**Cavia porcellus FMOD (LRRNT domain-containing protein) [A0A286X7T9]**

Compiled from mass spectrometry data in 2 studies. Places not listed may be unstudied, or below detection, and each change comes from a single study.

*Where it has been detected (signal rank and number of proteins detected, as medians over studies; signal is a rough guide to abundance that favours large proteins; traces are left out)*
  sclera	#28 of 6100 (1 study)
  cochlea	#230 of 1300 (1 study)
  choroid	#2600 of 6700 (1 study)